Title: 5578748 – RRM domain-containing protein, Aedes aegypti [Q17EV4]

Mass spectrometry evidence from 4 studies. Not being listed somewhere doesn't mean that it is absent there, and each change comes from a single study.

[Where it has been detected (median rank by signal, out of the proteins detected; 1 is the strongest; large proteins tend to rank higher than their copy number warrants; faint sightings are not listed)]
- Aag-2 cells — #180 of 1400 (1 study)
- midgut — #300 of 2900 (1 study)
- Aag-2 cells (Aedes aegypti with Chikungunya virus) — #210 of 1300 (1 study)
- testis (Aedes aegypti with Wolbachia pipientis) — #300 of 2400 (1 study)
- adult female — #270 of 450 (1 study)
- larva — #450 of 860 (1 study)

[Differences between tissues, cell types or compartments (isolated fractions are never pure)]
- early embryo vs testis, in Aedes aegypti: quantified only in testis (n=3)